Igkv4-59, Ig kappa chain V-VI region NQ5-78.2.6, Mus musculus

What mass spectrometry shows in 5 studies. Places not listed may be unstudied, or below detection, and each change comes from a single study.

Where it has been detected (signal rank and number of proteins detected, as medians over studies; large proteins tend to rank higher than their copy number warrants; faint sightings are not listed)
cerebrospinal fluid: rank 650 of 1900 (3 studies, 220 to 910)
quadriceps muscle: rank 1300 of 4000 (1 study)
colon: rank 2800 of 7500 (1 study)

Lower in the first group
pexidartinib (PLX3397) microglia depletion vs untreated control — cerebrospinal fluid of 3-month-old C57BL/6J mice — 1.9-fold (n=9)